**CYP71B37 – Cytochrome P450 71B37 in Arabidopsis thaliana**

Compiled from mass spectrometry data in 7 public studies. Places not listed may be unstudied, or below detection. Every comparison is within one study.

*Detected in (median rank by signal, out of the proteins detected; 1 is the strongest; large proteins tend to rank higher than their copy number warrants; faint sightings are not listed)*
seed: rank 1200 of 7800 (1 study)
root: rank 1900 of 6200 (4 studies, 840 to 3400)
dry seed: rank 1300 of 2800 (1 study)

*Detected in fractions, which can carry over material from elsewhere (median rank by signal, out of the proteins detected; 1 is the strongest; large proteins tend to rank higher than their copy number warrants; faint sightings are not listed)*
seed, monosomes: rank 960 of 6300 (1 study)
seed, polysomes: rank 1000 of 5300 (1 study)